# Plasmodium falciparum Phosphatidylethanolamine-binding protein, putative (PF3D7_0303900)

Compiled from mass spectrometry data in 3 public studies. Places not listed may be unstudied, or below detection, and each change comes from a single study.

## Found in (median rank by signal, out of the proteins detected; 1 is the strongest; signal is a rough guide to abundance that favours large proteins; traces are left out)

- stage V gametocytes	rank 330 of 2300 (1 study)
- cultured cells	rank 980 of 4100 (1 study)

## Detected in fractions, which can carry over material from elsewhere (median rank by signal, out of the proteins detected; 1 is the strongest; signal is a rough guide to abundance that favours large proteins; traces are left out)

- gametocytes, 45-60% sucrose fraction	rank 220 of 1700 (1 study)
- gametocytes, 35-45% sucrose fraction	rank 360 of 1700 (1 study)
- gametocytes, 25-35% sucrose fraction	rank 400 of 1600 (1 study)

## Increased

- GID1 knockout vs wild type — Plasmodium falciparum parasites in cultured human red blood cells, whole cell lysate — 1.6× (n=5)
- GID2 knockout vs wild type — Plasmodium falciparum parasites in cultured human red blood cells, whole cell lysate — 2× (n=5)